Title: Whole-cell proteome of Eubacterium maltosivorans grown on glycine betaine [1-326 of 653]

Eubacterium maltosivorans is an acetogenic bacterium from the human gut that can use quaternary amines such as glycine betaine, choline and carnitine. Here the cells were grown anaerobically in a peptone and yeast extract medium with 20 mM glycine betaine and harvested in late exponential phase. Acetogens fix carbon through the Wood–Ljungdahl pathway, and methyl groups taken from methylated amines can feed into it.

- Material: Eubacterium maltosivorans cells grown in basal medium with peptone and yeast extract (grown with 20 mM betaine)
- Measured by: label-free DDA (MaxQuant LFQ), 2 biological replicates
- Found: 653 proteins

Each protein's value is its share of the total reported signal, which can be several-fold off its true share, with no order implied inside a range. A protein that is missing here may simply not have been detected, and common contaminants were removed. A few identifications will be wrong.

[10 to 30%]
- YI_23940 – formate-tetrahydrofolate ligase fthfs
- YI_27780 – trimethylamine methyltransferase

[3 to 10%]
- YI_15700 – carbohydrate kinase fggy
- YI_1950 – pyruvate-flavodoxin oxidoreductase
- YI_30420 – thiolase
- YI_32740 – glyceraldehyde-3-phosphate dehydrogenase type i
- YI_35260 – pyridoxal phosphate-dependent transferase
- YI_6840 – phosphoglucosamine mutase bacterial type

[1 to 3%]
- YI_18330 – histone-like dna-binding protein
- YI_30440 – 3-hydroxyacyl-coa dehydrogenase
- YI_30450 – acyl-coa dehydrogenase/oxidase c-terminal
- YI_32960 – rubrerythrin
- YI_33090 – phosphoserine aminotransferase
- YI_35670 – chaperonin cpn60
- YI_36910 – cysteine synthase
- YI_38540 – glutamate/phenylalanine/leucine/valine dehydrogenase bacterial/archaeal

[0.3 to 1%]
- YI_12040 – ketol-acid reductoisomerase
- YI_13160 – alpha-helical ferredoxin
- YI_15570 – pyruvate kinase
- YI_15940 – rubredoxin-oxygen oxidoreductase
- YI_20720 – ribosomal protein s13
- YI_21380 – propanediol/glycerol dehydratase medium subunit
- YI_21390 – diol/glycerol dehydratase large subunit
- YI_21620 – thiamin diphosphate-binding fold
- YI_21630 – thiamin diphosphate-binding fold
- YI_21750 – alpha-d-phosphohexomutase alpha/beta/alpha i/ii/iii
- YI_22150 – transcription factor gtp-binding domain
- YI_22170 – ribosomal protein s7 bacterial/organellar-type
- YI_22340 – rubrerythrin
- YI_23890 – pyridine nucleotide-disulphide oxidoreductase class i
- YI_23910 – methylene-tetrahydrofolate reductase c-terminal
- YI_23920 – tetrahydrofolate dehydrogenase/cyclohydrolase
- YI_23950 – dihydropteroate synthase-like
- YI_26840 – pyridine nucleotide-disulphide oxidoreductase class-ii
- YI_30430 – enoyl-coa hydratase/isomerase
- YI_32750 – phosphoglycerate kinase
- YI_33250 – gggtgrt protein
- YI_3510 – pyruvate phosphate dikinase
- YI_35720 – glutamate dehydrogenase
- YI_37140 – co dehydrogenase/acetyl-coa synthase delta subunit tim barrel
- YI_37160 – co dehydrogenase alpha-bundle
- YI_37180 – co dehydrogenase/acetyl-coa synthase complex beta subunit
- YI_37690 – chaperone dnak
- YI_38580 – thiamin diphosphate-binding fold
- YI_39840 – phosphate propanoyltransferase
- YI_40410 – butyryl-coa:acetate coa-transferase
- YI_5160 – nitroreductase
- YI_6680 – v-type atpase subunit e
- YI_6710 – v-type atp synthase catalytic alpha chain
- YI_6720 – v-type atp synthase regulatory subunit b/beta
- YI_6970 – ribosomal protein l20

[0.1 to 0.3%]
- QCT73670.1 – dihydroxyacetone kinase subunit DhaK
- YI_10560 – osmc/ohr superfamily
- YI_10680 – peptidase s24/s26a/s26b/s26c
- YI_10800 – peptidase m18
- YI_10860 – encapsulating protein for peroxidase
- YI_11990 – dihydroxy-acid dehydratase
- YI_13170 – 4fe-4s dicluster domain
- YI_13420 – conserved hypothetical protein chp00255
- YI_1700 – chaperonin clpb
- YI_1790 – phosphoglucose isomerase (pgi)
- YI_19600 – glucose-1-phosphate adenylyltransferase glgc bacterial
- YI_20700 – ribosomal protein s4 bacterial-type
- YI_20930 – ribosomal protein l22 bacterial/chloroplast-type
- YI_20950 – ribosomal protein l2 bacterial/organellar-type
- YI_22830 – glutamine amidotransferase
- YI_23900 – methylenetetrahydrofolate reductase
- YI_24370 – enoyl-(acyl carrier protein) reductase
- YI_24850 – enolase
- YI_25960 – thioredoxin
- YI_2690 – 3-oxoacyl-[acyl-carrier-protein] synthase 2
- YI_27990 – phospho-2-dehydro-3-deoxyheptonate aldolase subtype 2
- YI_28780 – trimethylamine methyltransferase
- YI_290 – consensus disorder prediction
- YI_30290 – pyridine nucleotide disulphide reductase class-i signature
- YI_32760 – aldolase-type tim barrel
- YI_33450 – aldolase-type tim barrel
- YI_33510 – delta-aminolevulinic acid dehydratase
- YI_33520 – pyridoxal phosphate-dependent transferase
- YI_33690 – 2-oxoacid:acceptor oxidoreductase alpha subunit
- YI_33860 – translation elongation factor efg/ef2
- YI_3410 – laci-type hth domain
- YI_34160 – phosphate acetyl/butyryltransferase
- YI_34260 – thioredoxin-like [2fe-2s] ferredoxin
- YI_34280 – iron hydrogenase
- YI_34830 – uncharacterised protein yqey/aim41
- YI_35010 – alcohol dehydrogenase iron-type/glycerol dehydrogenase glda
- YI_36860 – cro/c1-type helix-turn-helix domain
- YI_37150 – dihydropteroate synthase-like
- YI_38380 – glycine-trna ligase bacterial
- YI_38430 – glycerol dehydrogenase
- YI_38570 – thiamin diphosphate-binding fold
- YI_5610 – indolepyruvate ferredoxin oxidoreductase alpha subunit
- YI_5670 – consensus disorder prediction
- YI_5710 – ribosomal protein s15 bacterial-type
- YI_5720 – polyribonucleotide nucleotidyltransferase
- YI_8370 – oleate hydratase
- YI_8810 – v-type atp synthase catalytic alpha chain
- YI_920 – nad(p)-binding domain superfamily
- YI_9450 – ribosome recycling factor
- YI_9570 – 4-hydroxy-3-methylbut-2-enyl diphosphate reductase

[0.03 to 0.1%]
- YI_11830 – domain of unknown function duf362
- YI_12560 – trimethylamine methyltransferase
- YI_12980 – peptidase m16c associated
- YI_13010 – pyridoxal phosphate-dependent transferase
- YI_13060 – serine-trna ligase type1
- YI_13520 – pyridoxal phosphate homeostasis protein
- YI_13550 – d-isomer specific 2-hydroxyacid dehydrogenase catalytic domain
- YI_14070 – bacteriophage p2 gpn major capsid
- YI_14550 – gtp cyclohydrolase i
- YI_15050 – glycerol-3-phosphate dehydrogenase nad-dependent
- YI_15080 – nadph-dependent fmn reductase-like
- YI_15330 – leucine-trna ligase
- YI_15580 – atp-dependent 6-phosphofructokinase prokaryotic-type
- YI_15690 – dihydroxyacetone kinase dhak subunit 1
- YI_15720 – fad dependent oxidoreductase
- YI_15730 – pyridine nucleotide disulphide reductase class-i signature
- YI_15980 – transglutaminase-like
- YI_16270 – muconate cycloisomerase
- YI_16320 – prokaryotic membrane lipoprotein lipid attachment site profile.
- YI_16530 – phosphoribosylformylglycinamidine synthase fgam
- YI_16540 – ribonuclease z/hydroxyacylglutathione hydrolase-like
- YI_16910 – aldolase-type tim barrel
- YI_17320 – hypothetical protein
- YI_17900 – cysteine desulfurase iscs
- YI_18010 – pyridine nucleotide-disulphide oxidoreductase class i
- YI_18410 – stage v sporulation protein g
- YI_1880 – rubredoxin-oxygen oxidoreductase
- YI_19480 – dtdp-glucose 4 6-dehydratase
- YI_19500 – nucleotide-diphospho-sugar transferases
- YI_19530 – aconitase/3-isopropylmalate dehydratase swivel
- YI_1960 – aldehyde/histidinol dehydrogenase
- YI_19610 – glucose-1-phosphate adenylyltransferase glgd subunit
- YI_19680 – lysine-trna ligase class ii
- YI_19700 – carbamoyl-phosphate synthase large subunit
- YI_19720 – adenylosuccinate synthetase
- YI_20390 – consensus disorder prediction
- YI_20560 – rhodanese-like domain
- YI_20620 – ribosomal protein s9 bacterial/plastid
- YI_20630 – ribosomal protein l13
- YI_20680 – ribosomal protein l17
- YI_20710 – ribosomal protein s11
- YI_20810 – ribosomal protein s5 bacterial-type
- YI_20820 – ribosomal protein l18 bacterial-type
- YI_20840 – ribosomal protein s8
- YI_20860 – ribosomal protein l5 bacterial-type
- YI_20900 – ribosomal protein l29/l35
- YI_20920 – ribosomal protein s3 bacterial
- YI_20940 – ribosomal protein s19/s15
- YI_20960 – ribosomal protein l25/l23
- YI_20970 – 50s ribosomal protein ul4
- YI_20980 – ribosomal protein l3 bacterial/organelle-type
- YI_20990 – ribosomal protein s10
- YI_21080 – histidine-trna ligase/atp phosphoribosyltransferase regulatory subunit
- YI_21090 – tyrosine-trna ligase bacterial-type type 1
- YI_21370 – propanediol/glycerol dehydratase small subunit
- YI_21400 – polyhedral organelle shell protein eutl/pdub type
- YI_21550 – ctp synthase
- YI_21780 – ribose 5-phosphate isomerase b
- YI_22010 – deglycase pfpi
- YI_22030 – hsp20-like chaperone
- YI_22060 – orotidine 5-phosphate decarboxylase type 2
- YI_22070 – metal-dependent hydrolase
- YI_22090 – aspartate carbamoyltransferase
- YI_22160 – translation elongation factor efg/ef2
- YI_22180 – ribosomal protein s12/s23
- YI_22480 – aldolase-type tim barrel
- YI_22520 – radical sam phosphomethylpyrimidine synthase
- YI_2720 – valine-trna ligase
- YI_27930 – consensus disorder prediction
- YI_280 – dsrefh-like
- YI_28000 – prephenate dehydrogenase
- YI_28030 – hypothetical protein
- YI_28040 – crispr-associated protein cas7 subtype i-b/i-c
- YI_28140 – udp-n-acetylglucosamine 1-carboxyvinyltransferase
- YI_28570 – cro/c1-type helix-turn-helix domain
- YI_29090 – aldolase-type tim barrel
- YI_29100 – sugar-phosphate isomerase rpib/laca/lacb superfamily
- YI_29140 – dihydroxyacetone kinase subunit l
- YI_29310 – fad dependent oxidoreductase
- YI_30380 – class ii aldolase/adducin n-terminal
- YI_30470 – electron transfer flavoprotein alpha subunit/fixb
- YI_30740 – lud domain
- YI_30890 – ornithine carbamoyltransferase
- YI_31900 – glutathione biosynthesis bifunctional protein gshab
- YI_3220 – ribosomal protein l21
- YI_32950 – hypothetical protein
- YI_33100 – d-isomer specific 2-hydroxyacid dehydrogenase catalytic domain
- YI_3340 – signal transduction response regulator receiver domain
- YI_33680 – 2-oxoacid:acceptor oxidoreductase beta subunit pyruvate/2-ketoisovalerate
- YI_33750 – phosphoenolpyruvate-protein phosphotransferase signature
- YI_34270 – prokaryotic membrane lipoprotein lipid attachment site profile.
- YI_35150 – orotate phosphoribosyltransferase
- YI_35450 – uroporphyrinogen decarboxylase (uro-d)
- YI_35660 – groes chaperonin superfamily
- YI_36820 – homocysteine biosynthesis enzyme sulfur-incorporation
- YI_37130 – co dehydrogenase/acetyl-coa synthase delta subunit tim barrel
- YI_37310 – ribosomal protein l11 bacterial-type
- YI_37320 – ribosomal protein l1 bacterial-type
- YI_37350 – proline-trna ligase class iia archaeal-type
- YI_37850 – trigger factor
- YI_37910 – glutamate-trna ligase bacterial/mitochondrial
- YI_38190 – ribosomal protein s20
- YI_38240 – translation elongation factor p
- YI_38370 – tfox c-terminal
- YI_38440 – aldolase-type tim barrel
- YI_38590 – pyruvate-flavodoxin oxidoreductase central domain
- YI_40190 – ribosomal protein l19
- YI_40260 – glycerol kinase
- YI_40530 – aspartate-semialdehyde dehydrogenase
- YI_4070 – aldehyde ferredoxin oxidoreductase c-terminal
- YI_4490 – electron transfer flavoprotein alpha subunit/fixb
- YI_4500 – fad-linked oxidase c-terminal
- YI_540 – ribulokinase
- YI_5500 – uroporphyrinogen decarboxylase (uro-d)
- YI_5620 – pyruvate-flavodoxin oxidoreductase central domain
- YI_5940 – oxidoreductase n-terminal
- YI_6610 – n-acetyl-gamma-glutamyl-phosphate reductase type 1
- YI_6980 – ribosomal protein l35 non-mitochondrial
- YI_9260 – pyridoxamine 5-phosphate oxidase putative
- YI_9480 – translation elongation factor efts/ef1b
- YI_9560 – amidophosphoribosyltransferase
- YI_9710 – cell division protein ftsz
- YI_9860 – uncharacterised protein family upf0210
- YI_990 – glycerol-3-phosphate dehydrogenase nad-dependent

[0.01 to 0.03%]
- QCT71019.1 – 50S ribosomal protein L28
- QCT71858.1 – DNA-directed RNA polymerase subunit beta
- QCT73580.1 – flavin reductase
- QCT73645.1 – UPF0261 family protein
- QCT73677.1 – glutamate-5-semialdehyde dehydrogenase
- QCT73687.1 – acetolactate synthase
- QCT73689.1 – XTP/dITP diphosphatase
- QCT73695.1 – zinc transporter
- YI_10620 – alpha/beta hydrolase fold
- YI_10640 – trna sulfurtransferase thii
- YI_10690 – flavodoxin/nitric oxide synthase
- YI_10850 – ubiquinone biosynthesis protein coq7
- YI_10960 – atp-dependent (s)-nad(p)h-hydrate dehydratase
- YI_11050 – moab/mog domain
- YI_1210 – hypothetical protein
- YI_12130 – dna-binding hth domain tetr-type
- YI_12270 – peptidyl-prolyl cis-trans isomerase ppic-type
- YI_12340 – phosphoglycerate mutase 1
- YI_12710 – glyoxalase/bleomycin resistance protein/dihydroxybiphenyl dioxygenase
- YI_14310 – nucleic acid-binding ob-fold
- YI_15480 – s-adenosylmethionine synthetase
- YI_15680 – dihydroxyacetone kinase subunit l
- YI_15740 – protein of unknown function duf1667
- YI_15930 – trna-specific 2-thiouridylase
- YI_16470 – bifunctional purine biosynthesis protein purh-like
- YI_17160 – dehydrogenase e1 component
- YI_1890 – acyl-coa dehydrogenase/oxidase c-terminal
- YI_1930 – isopropylmalate dehydrogenase-like domain
- YI_19490 – dtdp-4-dehydrorhamnose 3 5-epimerase-related
- YI_19620 – bacterial/plant glycogen synthase
- YI_19710 – carbamoyl-phosphate synthase small subunit
- YI_20230 – flavoprotein
- YI_20690 – dna-directed rna polymerase alpha subunit
- YI_20830 – ribosomal protein l6
- YI_20870 – ribosomal protein l24
- YI_20880 – ribosomal protein l14p
- YI_21230 – consensus disorder prediction
- YI_21250 – polyhedral organelle shell protein pdut
- YI_21270 – alpha-helical ferredoxin
- YI_21280 – aldehyde/histidinol dehydrogenase
- YI_21410 – microcompartment protein bacteria
- YI_21700 – arginine-trna ligase
- YI_21720 – d-alanine--d-alanine ligase
- YI_21810 – nicotinate phosphoribosyltransferase pncb-type
- YI_22200 – dna-directed rna polymerase subunit beta-prime
- YI_22300 – consensus disorder prediction
- YI_22420 – glutamine synthetase catalytic domain
- YI_22510 – phosphomethylpyrimidine synthase (thic)
- YI_23880 – glycine cleavage system h-protein subgroup
- YI_23930 – cyclodeaminase/cyclohydrolase
- YI_26280 – ribosomal protein l9 bacteria/chloroplast
- YI_26490 – r3h domain
- YI_26700 – c2.a: pyridoxal phosphate phosphatase like
- YI_27270 – serine dehydratase beta chain
- YI_27540 – trimethylamine methyltransferase
- YI_28800 – trimethylamine methyltransferase
- YI_30460 – electron transfer flavoprotein beta subunit
- YI_30540 – isoleucine-trna ligase type 2
- YI_31870 – thioredoxin reductase
- YI_32010 – aldolase-type tim barrel
- YI_33110 – uncharacterised conserved protein ucp033563
- YI_33470 – helix-turn-helix domain
- YI_33760 – phosphotransferase system hpr histidine phosphorylation site
- YI_33890 – tryptophan-trna ligase bacterial-type
- YI_3400 – pyridoxal phosphate-dependent transferase
- YI_34960 – dna polymerase 1
- YI_35060 – glutamyl-trna(gln) amidotransferase a subunit
- YI_35070 – aspartyl/glutamyl-trna(asn/gln) amidotransferase b subunit
- YI_35120 – nitroreductase
- YI_35240 – dna-binding hth domain tetr-type
- YI_35350 – formate dehydrogenase alpha subunit
- YI_36410 – 4fe-4s ferredoxin-type iron-sulphur binding domain
- YI_36780 – ribosome hibernation promoting factor long/plastid
- YI_36950 – lara-like n-terminal
- YI_36980 – aldolase-type tim barrel
- YI_37110 – protein of unknown function duf4445
- YI_37170 – nickel insertion atpase/gtpase (co dehydrogenase maturation factor) cooc type
- YI_37330 – ribosomal protein l10
- YI_38110 – aspartate-trna ligase type 1
- YI_38400 – thioredoxin reductase
- YI_40000 – peptidase m29
- YI_40030 – acetate/propionate kinase
- YI_40140 – uncharacterised protein family upf0109
- YI_40520 – aldolase-type tim barrel
- YI_4350 – hydroxylamine reductase
- YI_450 – d-isomer specific 2-hydroxyacid dehydrogenase catalytic domain
- YI_5590 – gtp cyclohydrolase 1 type 2//nif3 bacteria
- YI_560 – glycerol-1-phosphate dehydrogenase
- YI_6430 – elp3/miab/nifb
- YI_6640 – pyridoxal phosphate-dependent transferase
- YI_6690 – atpase v0 complex c/d subunit
- YI_6850 – ribonucleoside hydrolase-like
- YI_7110 – threonine-trna ligase class iia
- YI_7520 – acyl-coa n-acyltransferase
- YI_7660 – consensus disorder prediction
- YI_7800 – riboflavin biosynthesis protein ribba
- YI_9000 – yheo-like
- YI_9400 – ribosome-binding factor a
- YI_9490 – ribosomal protein s2 bacteria/mitochondria/plastid
- YI_9500 – heat shock protein hslu
- YI_9510 – atp-dependent protease hslv subunit

A protein annotated as trimethylamine methyltransferase leads the list. It belongs to the MttB superfamily, which also includes enzymes that transfer methyl groups from glycine betaine. Wood–Ljungdahl enzymes are prominent, including formate–tetrahydrofolate ligase, methylene-tetrahydrofolate reductase and the CO dehydrogenase/acetyl-CoA synthase subunits, alongside glycolytic enzymes and subunits of diol/glycerol dehydratase, an enzyme often housed in bacterial microcompartments.